**Drosophila melanogaster THO complex protein 7 (thoc7)**

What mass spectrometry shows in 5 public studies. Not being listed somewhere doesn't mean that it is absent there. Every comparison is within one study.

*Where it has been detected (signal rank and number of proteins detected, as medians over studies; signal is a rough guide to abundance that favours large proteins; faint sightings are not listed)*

- head; #3100 of 6200 (2 studies, 1700 to 4600)

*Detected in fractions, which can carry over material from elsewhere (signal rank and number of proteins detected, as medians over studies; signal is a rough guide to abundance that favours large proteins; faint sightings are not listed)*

- embryo, nuclear matrix; #160 of 1300 (1 study)
- embryo, nucleus; #510 of 3600 (1 study)

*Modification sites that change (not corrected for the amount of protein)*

- K168 SUMOylation (diGly remnant on lysine) (Q8IRJ8): 6xHis-SUMO-TR pull-down vs wild-type control pull-down — ovaries of adult Drosophila melanogaster, Ni-affinity purified and K-GG enriched — quantified only in His-SUMO (n=3)